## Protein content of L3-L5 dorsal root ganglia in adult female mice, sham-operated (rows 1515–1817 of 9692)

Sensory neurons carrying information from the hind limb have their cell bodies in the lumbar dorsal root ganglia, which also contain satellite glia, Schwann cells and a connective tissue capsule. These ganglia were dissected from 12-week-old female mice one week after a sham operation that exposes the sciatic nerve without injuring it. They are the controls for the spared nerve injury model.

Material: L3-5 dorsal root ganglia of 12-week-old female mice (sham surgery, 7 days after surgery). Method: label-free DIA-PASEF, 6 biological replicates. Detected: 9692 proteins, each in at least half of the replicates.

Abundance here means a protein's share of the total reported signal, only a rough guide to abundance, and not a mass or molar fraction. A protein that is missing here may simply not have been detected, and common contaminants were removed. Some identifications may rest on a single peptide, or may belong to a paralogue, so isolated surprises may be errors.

| gene name | accession | protein name | share (%) | seen in |
| --- | --- | --- | --- | --- |
| Metap2 | O08663 | Methionine aminopeptidase 2 | 0.014 | 6/6 |
| Cpt2 | P52825 | Carnitine O-palmitoyltransferase 2, mitochondrial | 0.014 | 6/6 |
| Tmem109 | Q3UBX0 | Voltage-gated monoatomic cation channel TMEM109 | 0.014 | 6/6 |
| Dctn4 | Q8CBY8 | Dynactin subunit 4 | 0.014 | 6/6 |
| Sult4a1 | P63046 | Sulfotransferase 4A1 | 0.014 | 6/6 |
| C1qbp | O35658 | Complement component 1 Q subcomponent-binding protein, mitochondrial | 0.014 | 6/6 |
| Tom1l2 | Q5SRX1 | TOM1-like protein 2 | 0.014 | 6/6 |
| Hmgn2 | P09602 | Non-histone chromosomal protein HMG-17 | 0.014 | 6/6 |
| Scfd1 | Q8BRF7 | Sec1 family domain-containing protein 1 | 0.014 | 6/6 |
| Gpd1l | Q3ULJ0 | Glycerol-3-phosphate dehydrogenase 1-like protein | 0.014 | 6/6 |
| Ap1m1 | P35585 | AP-1 complex subunit mu-1 | 0.014 | 6/6 |
| Acot1/Acot2 | O55137 | Acyl-coenzyme A thioesterase 1 | 0.014 | 6/6 |
| Xpo1 | Q6P5F9 | Exportin-1 | 0.014 | 6/6 |
| Aak1 | Q3UHJ0 | AP2-associated protein kinase 1 | 0.014 | 6/6 |
| Cyfip1/Cyfip2 | Q7TMB8 | Cytoplasmic FMR1-interacting protein 1 | 0.014 | 6/6 |
| Htt | P42859 | Huntingtin | 0.014 | 6/6 |
| Papln | Q9EPX2 | Papilin | 0.014 | 6/6 |
| Eif3m | Q99JX4 | Eukaryotic translation initiation factor 3 subunit M | 0.014 | 6/6 |
| Mcts1 | Q9DB27 | Malignant T-cell-amplified sequence 1 | 0.014 | 6/6 |
| Numa1 | E9Q7G0 | Nuclear mitotic apparatus protein 1 | 0.014 | 6/6 |
| Ncs1 | Q8BNY6 | Neuronal calcium sensor 1 | 0.014 | 6/6 |
| Akap8 | Q9DBR0 | A-kinase anchor protein 8 | 0.014 | 6/6 |
| Mtrex | Q9CZU3 | Exosome RNA helicase MTR4 | 0.014 | 6/6 |
| Myh6/Myh7 | Q02566 | Myosin-6 | 0.014 | 5/6 |
| Gsr | P47791 | Glutathione reductase, mitochondrial | 0.014 | 6/6 |
| Ybx3 | Q9JKB3 | Y-box-binding protein 3 | 0.014 | 6/6 |
| Prkar2b | P31324 | cAMP-dependent protein kinase type II-beta regulatory subunit | 0.014 | 6/6 |
| Acp6 | Q8BP40 | Lysophosphatidic acid phosphatase type 6 | 0.014 | 6/6 |
| Pom121 | Q8K3Z9 | Nuclear envelope pore membrane protein POM 121 | 0.014 | 6/6 |
| Hsdl1 | Q8BTX9 | Inactive hydroxysteroid dehydrogenase-like protein 1 | 0.014 | 6/6 |
| Lman1 | Q9D0F3 | Protein ERGIC-53 | 0.014 | 6/6 |
| Bub3 | Q9WVA3 | Mitotic checkpoint protein BUB3 | 0.014 | 6/6 |
| Sarnp | Q9D1J3 | SAP domain-containing ribonucleoprotein | 0.014 | 6/6 |
| Ldlr | P35951 | Low-density lipoprotein receptor | 0.014 | 6/6 |
| Gsta4 | P24472 | Glutathione S-transferase A4 | 0.014 | 6/6 |
| Fubp1 | Q91WJ8 | Far upstream element-binding protein 1 | 0.014 | 6/6 |
| Myo5a | Q99104 | Unconventional myosin-Va | 0.014 | 6/6 |
| Hexb | P20060 | Beta-hexosaminidase subunit beta | 0.013 | 6/6 |
| Fam162a | Q9D6U8 | Protein FAM162A | 0.013 | 6/6 |
| Ccdc92 | Q8VDN4 | Coiled-coil domain-containing protein 92 | 0.013 | 6/6 |
| Adam22 | Q9R1V6 | Disintegrin and metalloproteinase domain-containing protein 22 | 0.013 | 6/6 |
| Sfxn1 | Q99JR1 | Sideroflexin-1 | 0.013 | 6/6 |
| Paics | Q9DCL9 | Bifunctional phosphoribosylaminoimidazole carboxylase/phosphoribosylaminoimidazole succinocarboxamide synthetase | 0.013 | 6/6 |
| Nt5c | Q9JM14 | 5'(3')-deoxyribonucleotidase, cytosolic type | 0.013 | 6/6 |
| Sh3pxd2a | O89032 | SH3 and PX domain-containing protein 2A | 0.013 | 6/6 |
| Safb/Safb2 | D3YXK2 | Scaffold attachment factor B1 | 0.013 | 6/6 |
| Eml4 | Q3UMY5 | Echinoderm microtubule-associated protein-like 4 | 0.013 | 6/6 |
| Psmd7 | P26516 | 26S proteasome non-ATPase regulatory subunit 7 | 0.013 | 6/6 |
| Ociad1 | Q9CRD0 | OCIA domain-containing protein 1 | 0.013 | 6/6 |
| Plbd2 | Q3TCN2 | Putative phospholipase B-like 2 | 0.013 | 6/6 |
| Mtarc1/Mtarc2 | Q9CW42 | Mitochondrial amidoxime-reducing component 1 | 0.013 | 6/6 |
| Tmem35a | Q9D328 | Novel acetylcholine receptor chaperone | 0.013 | 6/6 |
| Gc | P21614 | Vitamin D-binding protein | 0.013 | 6/6 |
| Tbcc | Q8VCN9 | Tubulin-specific chaperone C | 0.013 | 6/6 |
| Atad3 | Atad3 |  | 0.013 | 6/6 |
| Niban2 | Q8R1F1 | Protein Niban 2 | 0.013 | 6/6 |
| Dpp3 | Q99KK7 | Dipeptidyl peptidase 3 | 0.013 | 6/6 |
| Galc | P54818 | Galactocerebrosidase | 0.013 | 6/6 |
| Pdxk | Q8K183 | Pyridoxal kinase | 0.013 | 6/6 |
| Ube4b | Q9ES00 | Ubiquitin conjugation factor E4 B | 0.013 | 6/6 |
| Gbp2 | Q9Z0E6 | Guanylate-binding protein 2 | 0.013 | 6/6 |
| Me2 | Q99KE1 | NAD-dependent malic enzyme, mitochondrial | 0.013 | 6/6 |
| Drg2 | Q9QXB9 | Developmentally-regulated GTP-binding protein 2 | 0.013 | 6/6 |
| Cops5 | O35864 | COP9 signalosome complex subunit 5 | 0.013 | 6/6 |
| Dnm2/Dnm3 | P39054 | Dynamin-2 | 0.013 | 6/6 |
| Fam3c | Q91VU0 | Protein FAM3C | 0.013 | 6/6 |
| Bcat1 | P24288 | Branched-chain-amino-acid aminotransferase, cytosolic | 0.013 | 6/6 |
| Ptpa | P58389 | Serine/threonine-protein phosphatase 2A activator | 0.013 | 6/6 |
| Trim36 | Q80WG7 | E3 ubiquitin-protein ligase Trim36 | 0.013 | 6/6 |
| Acaca | Q5SWU9 | Acetyl-CoA carboxylase 1 | 0.013 | 6/6 |
| Emd | O08579 | Emerin | 0.013 | 6/6 |
| Gspt1/Gspt2 | Q8R050 | Eukaryotic peptide chain release factor GTP-binding subunit ERF3A | 0.013 | 6/6 |
| Prkar1a | Q9DBC7 | cAMP-dependent protein kinase type I-alpha regulatory subunit | 0.013 | 6/6 |
| Ttl | P38585 | Tubulin--tyrosine ligase | 0.013 | 6/6 |
| Fis1 | Q9CQ92 | Mitochondrial fission 1 protein | 0.013 | 6/6 |
| Tmod1 | P49813 | Tropomodulin-1 | 0.013 | 6/6 |
| Mtcl1 | Q3UHU5 | Microtubule cross-linking factor 1 | 0.013 | 6/6 |
| Ehd3/Ehd4 | Q9QXY6 | EH domain-containing protein 3 | 0.013 | 6/6 |
| Psmd8 | Q9CX56 | 26S proteasome non-ATPase regulatory subunit 8 | 0.013 | 6/6 |
| Add2 | Q9QYB8 | Beta-adducin | 0.013 | 6/6 |
| Cst3 | P21460 | Cystatin-C | 0.013 | 6/6 |
| Gmpr/Gmpr2 | Q9DCZ1 | GMP reductase 1 | 0.013 | 6/6 |
| Mta2 | Q9R190 | Metastasis-associated protein MTA2 | 0.013 | 6/6 |
| Atox1 | O08997 | Copper transport protein ATOX1 | 0.013 | 6/6 |
| L1cam | P11627 | Neural cell adhesion molecule L1 | 0.013 | 6/6 |
| Puf60 | Q3UEB3 | Poly(U)-binding-splicing factor PUF60 | 0.013 | 6/6 |
| Gcn1 | E9PVA8 | Stalled ribosome sensor GCN1 | 0.013 | 6/6 |
| Snrpf | P62307 | Small nuclear ribonucleoprotein F | 0.013 | 6/6 |
| Sod3 | O09164 | Extracellular superoxide dismutase [Cu-Zn] | 0.013 | 6/6 |
| Plg | P20918 | Plasminogen | 0.013 | 6/6 |
| Tex264 | E9Q137 | Testis-expressed protein 264 homolog | 0.013 | 6/6 |
| Por | P37040 | NADPH--cytochrome P450 reductase | 0.013 | 6/6 |
| Cntf | P51642 | Ciliary neurotrophic factor | 0.013 | 6/6 |
| Plin3 | Q9DBG5 | Perilipin-3 | 0.013 | 6/6 |
| Acads | Q07417 | Short-chain specific acyl-CoA dehydrogenase, mitochondrial | 0.013 | 6/6 |
| Slc25a16 | Q8C0K5 | Solute carrier family 25 member 16 | 0.013 | 6/6 |
| Plxnb2 | B2RXS4 | Plexin-B2 | 0.013 | 6/6 |
| Emc1 | Q8C7X2 | ER membrane protein complex subunit 1 | 0.013 | 6/6 |
| Trarg1 | Q8C838 | Trafficking regulator of GLUT4 1 | 0.013 | 6/6 |
| Gamt | O35969 | Guanidinoacetate N-methyltransferase | 0.013 | 6/6 |
| Manf | Q9CXI5 | Mesencephalic astrocyte-derived neurotrophic factor | 0.013 | 6/6 |
| Mpc2 | Q9D023 | Mitochondrial pyruvate carrier 2 | 0.013 | 6/6 |
| Kxd1 | Q80XH1 | KxDL motif-containing protein 1 | 0.013 | 6/6 |
| Cd34 | Q64314 | Hematopoietic progenitor cell antigen CD34 | 0.013 | 6/6 |
| Cab39l | Q9DB16 | Calcium-binding protein 39-like | 0.013 | 6/6 |
| Gorasp2 | Q99JX3 | Golgi reassembly-stacking protein 2 | 0.013 | 6/6 |
| Jakmip3 | Q5DTN8 | Janus kinase and microtubule-interacting protein 3 | 0.013 | 6/6 |
| Timm50 | Q9D880 | Mitochondrial import inner membrane translocase subunit TIM50 | 0.013 | 6/6 |
| Tpp1 | O89023 | Tripeptidyl-peptidase 1 | 0.013 | 6/6 |
| Atp9a | O70228 | Probable phospholipid-transporting ATPase IIA | 0.013 | 6/6 |
| Mesd | Q9ERE7 | LRP chaperone MESD | 0.013 | 6/6 |
| Coro2b | Q8BH44 | Coronin-2B | 0.013 | 6/6 |
| Mfn2 | Q80U63 | Mitofusin-2 | 0.013 | 6/6 |
| Nup93 | Q8BJ71 | Nuclear pore complex protein Nup93 | 0.013 | 6/6 |
| Apex1 | P28352 | DNA repair nuclease/redox regulator APEX1 | 0.013 | 6/6 |
| Pld3 | O35405 | 5'-3' exonuclease PLD3 | 0.013 | 6/6 |
| Ppid | Q9CR16 | Peptidyl-prolyl cis-trans isomerase D | 0.013 | 6/6 |
| Ndufb4 | Q9CQC7 | NADH dehydrogenase [ubiquinone] 1 beta subcomplex subunit 4 | 0.013 | 6/6 |
| Ube3c | Q80U95 | Ubiquitin-protein ligase E3C | 0.013 | 6/6 |
| Cul4a/Cul4b | Q3TCH7 | Cullin-4A | 0.013 | 6/6 |
| Ccdc93 | Q7TQK5 | Coiled-coil domain-containing protein 93 | 0.013 | 6/6 |
| Arpin | Q9D0A3 | Arpin | 0.013 | 6/6 |
| Rpl22l1 | Q9D7S7 | Ribosomal protein eL22-like 1 | 0.013 | 6/6 |
| Arglu1 | Q3UL36 | Arginine and glutamate-rich protein 1 | 0.013 | 6/6 |
| Ubxn1 | Q922Y1 | UBX domain-containing protein 1 | 0.013 | 6/6 |
| Iqgap2 | Q3UQ44 | Ras GTPase-activating-like protein IQGAP2 | 0.013 | 6/6 |
| Cdh1 | P09803 | Cadherin-1 | 0.013 | 6/6 |
| Pgp | Q8CHP8 | Glycerol-3-phosphate phosphatase | 0.013 | 6/6 |
| Nnt | Q61941 | NAD(P) transhydrogenase, mitochondrial | 0.013 | 6/6 |
| Gstk1 | Q9DCM2 | Glutathione S-transferase kappa 1 | 0.013 | 6/6 |
| Eif2a | Q8BJW6 | Eukaryotic translation initiation factor 2A | 0.013 | 6/6 |
| Eif2b1 | Q99LC8 | Translation initiation factor eIF2B subunit alpha | 0.013 | 6/6 |
| Dffa | O54786 | DNA fragmentation factor subunit alpha | 0.013 | 6/6 |
| Nt5e | Q61503 | 5'-nucleotidase | 0.013 | 6/6 |
| Hibch | Q8QZS1 | 3-hydroxyisobutyryl-CoA hydrolase, mitochondrial | 0.013 | 6/6 |
| Tmx1 | Q8VBT0 | Thioredoxin-related transmembrane protein 1 | 0.012 | 6/6 |
| Dync1i1 | O88485 | Cytoplasmic dynein 1 intermediate chain 1 | 0.012 | 6/6 |
| Fkbp15 | Q6P9Q6 | FK506-binding protein 15 | 0.012 | 6/6 |
| Tjp1 | P39447 | Tight junction protein 1 | 0.012 | 6/6 |
| Timm44 | O35857 | Mitochondrial import inner membrane translocase subunit TIM44 | 0.012 | 6/6 |
| Khnyn | Q80U38 | Protein KHNYN | 0.012 | 6/6 |
| Morc4 | Q8BMD7 | MORC family CW-type zinc finger protein 4 | 0.012 | 5/6 |
| Pxn | Q8VI36 | Paxillin | 0.012 | 6/6 |
| Lima1 | Q9ERG0 | LIM domain and actin-binding protein 1 | 0.012 | 6/6 |
| Chtop | Q9CY57 | Chromatin target of PRMT1 protein | 0.012 | 6/6 |
| Eif4b | Q8BGD9 | Eukaryotic translation initiation factor 4B | 0.012 | 6/6 |
| Dynlt3 | P56387 | Dynein light chain Tctex-type 3 | 0.012 | 6/6 |
| Otud6b | Q8K2H2 | Deubiquitinase OTUD6B | 0.012 | 6/6 |
| Dhx15 | O35286 | ATP-dependent RNA helicase DHX15 | 0.012 | 6/6 |
| Acox1 | Q9R0H0 | Peroxisomal acyl-coenzyme A oxidase 1 | 0.012 | 6/6 |
| Mpp2 | Q9WV34 | MAGUK p55 subfamily member 2 | 0.012 | 6/6 |
| Eif2b4 | Q61749 | Translation initiation factor eIF2B subunit delta | 0.012 | 6/6 |
| Rcc2 | Q8BK67 | Protein RCC2 | 0.012 | 6/6 |
| Gyg1 | Q9R062 | Glycogenin-1 | 0.012 | 6/6 |
| S100a1 | P56565 | Protein S100-A1 | 0.012 | 6/6 |
| Adrm1 | Q9JKV1 | Proteasomal ubiquitin receptor ADRM1 | 0.012 | 6/6 |
| Mcu | Q3UMR5 | Calcium uniporter protein, mitochondrial | 0.012 | 6/6 |
| Postn | Q62009 | Periostin | 0.012 | 6/6 |
| Ruvbl2 | Q9WTM5 | RuvB-like 2 | 0.012 | 6/6 |
| Acsf3 | Q3URE1 | Malonate--CoA ligase ACSF3, mitochondrial | 0.012 | 6/6 |
| Cars1 | Q9ER72 | Cysteine--tRNA ligase, cytoplasmic | 0.012 | 6/6 |
| Bzw1 | Q9CQC6 | eIF5-mimic protein 2 | 0.012 | 6/6 |
| Lrp1 | Q91ZX7 | Prolow-density lipoprotein receptor-related protein 1 | 0.012 | 6/6 |
| Surf4 | Q64310 | Surfeit locus protein 4 | 0.012 | 6/6 |
| Ckap5 | A2AGT5 | Cytoskeleton-associated protein 5 | 0.012 | 6/6 |
| Abcb1a/Abcb1b | P21447 | ATP-dependent translocase ABCB1 | 0.012 | 6/6 |
| Rad23a/Rad23b | P54726 | UV excision repair protein RAD23 homolog A | 0.012 | 6/6 |
| Cept1 | Q8BGS7 | Choline/ethanolaminephosphotransferase 1 | 0.012 | 6/6 |
| Rad23b | P54728 | UV excision repair protein RAD23 homolog B | 0.012 | 6/6 |
| Fbn2 | Q61555 | Fibrillin-2 | 0.012 | 6/6 |
| Gdap1l1 | Q8VE33 | Ganglioside-induced differentiation-associated protein 1-like 1 | 0.012 | 6/6 |
| Palm | Q9Z0P4 | Paralemmin-1 | 0.012 | 6/6 |
| Tpr | F6ZDS4 | Nucleoprotein TPR | 0.012 | 6/6 |
| Mgst3 | Q9CPU4 | Glutathione S-transferase 3, mitochondrial | 0.012 | 6/6 |
| Sbds | P70122 | Ribosome maturation protein SBDS | 0.012 | 6/6 |
| Twf1 | Q91YR1 | Twinfilin-1 | 0.012 | 6/6 |
| Nup214 | Q80U93 | Nuclear pore complex protein Nup214 | 0.012 | 6/6 |
| Ptbp3 | Q8BHD7 | Polypyrimidine tract-binding protein 3 | 0.012 | 6/6 |
| Cpd | O89001 | Carboxypeptidase D | 0.012 | 6/6 |
| Arhgef6 | Q8K4I3 | Rho guanine nucleotide exchange factor 6 | 0.012 | 6/6 |
| Ergic1 | Q9DC16 | Endoplasmic reticulum-Golgi intermediate compartment protein 1 | 0.012 | 6/6 |
| Sec61a2 | Q9JLR1 | Protein transport protein Sec61 subunit alpha isoform 2 | 0.012 | 6/6 |
| Nde1/Ndel1 | Q9CZA6 | Nuclear distribution protein nudE homolog 1 | 0.012 | 6/6 |
| Dpp7 | Q9ET22 | Dipeptidyl peptidase 2 | 0.012 | 6/6 |
| Sdcbp | O08992 | Syntenin-1 | 0.012 | 6/6 |
| Cc2d2a | Q8CFW7 | Coiled-coil and C2 domain-containing protein 2A | 0.012 | 6/6 |
| Trappc6b | Q9D289 | Trafficking protein particle complex subunit 6B | 0.012 | 6/6 |
| Lipa | Q9Z0M5 | Lysosomal acid lipase/cholesteryl ester hydrolase | 0.012 | 6/6 |
| Ssr1 | Q9CY50 | Translocon-associated protein subunit alpha | 0.012 | 6/6 |
| Tpd52 | Q62393 | Tumor protein D52 | 0.012 | 6/6 |
| Blmh | Q8R016 | Bleomycin hydrolase | 0.012 | 6/6 |
| Lsamp | Q8BLK3 | Limbic system-associated membrane protein | 0.012 | 6/6 |
| Atp6v0d1 | P51863 | V-type proton ATPase subunit d 1 | 0.012 | 6/6 |
| Pgrmc2 | Q80UU9 | Membrane-associated progesterone receptor component 2 | 0.012 | 6/6 |
| Coro7 | Q9D2V7 | Coronin-7 | 0.012 | 6/6 |
| RtcA | Q9D7H3 | RNA 3'-terminal phosphate cyclase | 0.012 | 6/6 |
| Atp6v1d | P57746 | V-type proton ATPase subunit D | 0.012 | 6/6 |
| Lsm4 | Q9QXA5 | U6 snRNA-associated Sm-like protein LSm4 | 0.012 | 6/6 |
| Gsk3b | Q9WV60 | Glycogen synthase kinase-3 beta | 0.012 | 6/6 |
| Emc8 | O70378 | ER membrane protein complex subunit 8 | 0.012 | 6/6 |
| Prkar2a | P12367 | cAMP-dependent protein kinase type II-alpha regulatory subunit | 0.012 | 6/6 |
| Pnp | P23492 | Purine nucleoside phosphorylase | 0.012 | 6/6 |
| Ndufb2 | Q9CPU2 | NADH dehydrogenase [ubiquinone] 1 beta subcomplex subunit 2, mitochondrial | 0.012 | 6/6 |
| Spock2 | Q9ER58 | Testican-2 | 0.012 | 6/6 |
| Aldh4a1 | Q8CHT0 | Delta-1-pyrroline-5-carboxylate dehydrogenase, mitochondrial | 0.012 | 6/6 |
| Ppp5c | Q60676 | Serine/threonine-protein phosphatase 5 | 0.012 | 6/6 |
| Cd82 | P40237 | CD82 antigen | 0.012 | 6/6 |
| Ryr2 | E9Q401 | Ryanodine receptor 2 | 0.012 | 6/6 |
| Fbl | P35550 | rRNA 2'-O-methyltransferase fibrillarin | 0.012 | 6/6 |
| Ndufa7 | Q9Z1P6 | NADH dehydrogenase [ubiquinone] 1 alpha subcomplex subunit 7 | 0.012 | 6/6 |
| Hspb8 | Q9JK92 | Heat shock protein beta-8 | 0.012 | 6/6 |
| Rnf14 | Q9JI90 | E3 ubiquitin-protein ligase RNF14 | 0.012 | 6/6 |
| Arrb1 | Q8BWG8 | Beta-arrestin-1 | 0.012 | 6/6 |
| Stub1 | Q9WUD1 | E3 ubiquitin-protein ligase CHIP | 0.012 | 6/6 |
| Chil3 | O35744 | Chitinase-like protein 3 | 0.012 | 6/6 |
| Pltp | P55065 | Phospholipid transfer protein | 0.012 | 6/6 |
| Ssr3 | Q9DCF9 | Translocon-associated protein subunit gamma | 0.012 | 6/6 |
| Ubap2l | Q80X50 | Ubiquitin-associated protein 2-like | 0.012 | 6/6 |
| Eps15 | P42567 | Epidermal growth factor receptor substrate 15 | 0.012 | 6/6 |
| Tst | P52196 | Thiosulfate sulfurtransferase | 0.012 | 6/6 |
| Ighg1 | Ighg1 |  | 0.012 | 6/6 |
| Tmco1 | Q921L3 | Calcium load-activated calcium channel | 0.012 | 6/6 |
| Hdgfl3 | Q9JMG7 | Hepatoma-derived growth factor-related protein 3 | 0.012 | 6/6 |
| Stat1 | P42225 | Signal transducer and activator of transcription 1 | 0.012 | 6/6 |
| Dgki | D3YWQ0 | Diacylglycerol kinase iota | 0.012 | 6/6 |
| Prps1 | Q9D7G0 | Ribose-phosphate pyrophosphokinase 1 | 0.012 | 6/6 |
| Pls1/Pls3 | Q3V0K9 | Plastin-1 | 0.012 | 6/6 |
| Pcsk1n | Q9QXV0 | ProSAAS | 0.012 | 6/6 |
| Ahctf1 | Q8CJF7 | Protein ELYS | 0.012 | 6/6 |
| Xpnpep2 | B1AVD1 | Xaa-Pro aminopeptidase 2 | 0.012 | 6/6 |
| Atp6v0a1 | Q9Z1G4 | V-type proton ATPase 116 kDa subunit a 1 | 0.012 | 6/6 |
| Pdcd10 | Q8VE70 | Programmed cell death protein 10 | 0.012 | 6/6 |
| Mtnd1 | P03888 | NADH-ubiquinone oxidoreductase chain 1 | 0.012 | 6/6 |
| Myo1e/Myo1f | E9Q634 | Unconventional myosin-Ie | 0.012 | 6/6 |
| Cnot1 | Q6ZQ08 | CCR4-NOT transcription complex subunit 1 | 0.012 | 6/6 |
| Sel1l | Q9Z2G6 | Protein sel-1 homolog 1 | 0.012 | 6/6 |
| Rnps1 | Q99M28 | RNA-binding protein with serine-rich domain 1 | 0.012 | 6/6 |
| Tpd52l2 | Q9CYZ2 | Tumor protein D54 | 0.012 | 6/6 |
| Fdxr | Q61578 | NADPH:adrenodoxin oxidoreductase, mitochondrial | 0.012 | 6/6 |
| Golim4 | Q8BXA1 | Golgi integral membrane protein 4 | 0.012 | 6/6 |
| Poldip2 | Q91VA6 | Polymerase delta-interacting protein 2 | 0.012 | 6/6 |
| Sgpl1 | Q8R0X7 | Sphingosine-1-phosphate lyase 1 | 0.012 | 6/6 |
| Erh | P84089 | Enhancer of rudimentary homolog | 0.012 | 6/6 |
| Luc7l2 | Q7TNC4 | Putative RNA-binding protein Luc7-like 2 | 0.012 | 6/6 |
| Cyrib | Q921M7 | CYFIP-related Rac1 interactor B | 0.012 | 6/6 |
| Cntn1 | P12960 | Contactin-1 | 0.012 | 6/6 |
| Abi1 | Q8CBW3 | Abl interactor 1 | 0.012 | 6/6 |
| Itpr3 | P70227 | Inositol 1,4,5-trisphosphate-gated calcium channel ITPR3 | 0.012 | 6/6 |
| Srp14 | P16254 | Signal recognition particle 14 kDa protein | 0.012 | 6/6 |
| Mri1 | Q9CQT1 | Methylthioribose-1-phosphate isomerase | 0.011 | 6/6 |
| Blvra | Q9CY64 | Biliverdin reductase A | 0.011 | 6/6 |
| Kif5c | P28738 | Kinesin heavy chain isoform 5C | 0.011 | 6/6 |
| Sorbs2 | Q3UTJ2 | Sorbin and SH3 domain-containing protein 2 | 0.011 | 6/6 |
| Myh14 | Q6URW6 | Myosin-14 | 0.011 | 6/6 |
| Cnbp | P53996 | CCHC-type zinc finger nucleic acid binding protein | 0.011 | 6/6 |
| Ebp | P70245 | 3-beta-hydroxysteroid-Delta(8),Delta(7)-isomerase | 0.011 | 6/6 |
| Tinagl1 | Q99JR5 | Tubulointerstitial nephritis antigen-like | 0.011 | 6/6 |
| Dynlrb1 | P62627 | Dynein light chain roadblock-type 1 | 0.011 | 6/6 |
| Ccdc71 | Q8VEG0 | Coiled-coil domain-containing protein 71 | 0.011 | 3/6 |
| Lnpk | Q7TQ95 | Endoplasmic reticulum junction formation protein lunapark | 0.011 | 6/6 |
| Eif5 | P59325 | Eukaryotic translation initiation factor 5 | 0.011 | 6/6 |
| Etf1 | Q8BWY3 | Eukaryotic peptide chain release factor subunit 1 | 0.011 | 6/6 |
| Prune2 | Q52KR3 | Protein prune homolog 2 | 0.011 | 6/6 |
| Arl3 | Q9WUL7 | ADP-ribosylation factor-like protein 3 | 0.011 | 6/6 |
| Cops8 | Q8VBV7 | COP9 signalosome complex subunit 8 | 0.011 | 6/6 |
| Gna13 | P27601 | Guanine nucleotide-binding protein subunit alpha-13 | 0.011 | 6/6 |
| Hsd17b7 | O88736 | 3-keto-steroid reductase/17-beta-hydroxysteroid dehydrogenase 7 | 0.011 | 6/6 |
| Lypla2 | Q9WTL7 | Acyl-protein thioesterase 2 | 0.011 | 6/6 |
| Efhd2 | Q9D8Y0 | EF-hand domain-containing protein D2 | 0.011 | 6/6 |
| Lgals9 | O08573 | Galectin-9 | 0.011 | 6/6 |
| Aldh3a1/Aldh3a2 | P47739 | Aldehyde dehydrogenase, dimeric NADP-preferring | 0.011 | 6/6 |
| Ap1g1 | P22892 | AP-1 complex subunit gamma-1 | 0.011 | 6/6 |
| Acss2 | Q9QXG4 | Acetyl-coenzyme A synthetase, cytoplasmic | 0.011 | 6/6 |
| Sun2 | Q8BJS4 | SUN domain-containing protein 2 | 0.011 | 6/6 |
| Ttc1 | Q91Z38 | Tetratricopeptide repeat protein 1 | 0.011 | 6/6 |
| Fdft1 | P53798 | Squalene synthase | 0.011 | 6/6 |
| Diablo | Q9JIQ3 | Diablo IAP-binding mitochondrial protein | 0.011 | 6/6 |
| Ero1a | Q8R180 | ERO1-like protein alpha | 0.011 | 6/6 |
| Srsf5 | O35326 | Serine/arginine-rich splicing factor 5 | 0.011 | 6/6 |
| Lonp1 | Q8CGK3 | Lon protease homolog, mitochondrial | 0.011 | 6/6 |
| Acbd3 | Q8BMP6 | Golgi resident protein GCP60 | 0.011 | 6/6 |
| Sntb2 | Q61235 | Beta-2-syntrophin | 0.011 | 6/6 |
| Mpi | Q924M7 | Mannose-6-phosphate isomerase | 0.011 | 6/6 |
| Srp68 | Q8BMA6 | Signal recognition particle subunit SRP68 | 0.011 | 6/6 |
| Arf6 | P62331 | ADP-ribosylation factor 6 | 0.011 | 6/6 |
| Tanc2 | A2A690 | Protein TANC2 | 0.011 | 6/6 |
| Fundc2 | Q9D6K8 | FUN14 domain-containing protein 2 | 0.011 | 6/6 |
| Aco1 | P28271 | Cytoplasmic aconitate hydratase | 0.011 | 6/6 |
| Akr7a2 | Q8CG76 | Aflatoxin B1 aldehyde reductase member 2 | 0.011 | 6/6 |
| Abcd3 | P55096 | ATP-binding cassette sub-family D member 3 | 0.011 | 6/6 |
| Pgam5 | Q8BX10 | Serine/threonine-protein phosphatase PGAM5, mitochondrial | 0.011 | 6/6 |
| Bri3bp | Q8BXV2 | BRI3-binding protein | 0.011 | 6/6 |
| Dnajc3 | Q91YW3 | DnaJ homolog subfamily C member 3 | 0.011 | 6/6 |
| Sgta | Q8BJU0 | Small glutamine-rich tetratricopeptide repeat-containing protein alpha | 0.011 | 6/6 |
| Col5a1 | O88207 | Collagen alpha-1(V) chain | 0.011 | 6/6 |
| Cpne2 | P59108 | Copine-2 | 0.011 | 6/6 |
| Hkdc1 | Q91W97 | Hexokinase HKDC1 | 0.011 | 6/6 |
| Plekha4 | Q8VC98 | Pleckstrin homology domain-containing family A member 4 | 0.011 | 6/6 |
| Gstt1 | Q64471 | Glutathione S-transferase theta-1 | 0.011 | 6/6 |
| Mtx2 | O88441 | Metaxin-2 | 0.011 | 6/6 |
| Mak16 | Q8BGS0 | Protein MAK16 homolog | 0.011 | 6/6 |
| S100a13 | P97352 | Protein S100-A13 | 0.011 | 6/6 |
| Coro1c | Q9WUM4 | Coronin-1C | 0.011 | 6/6 |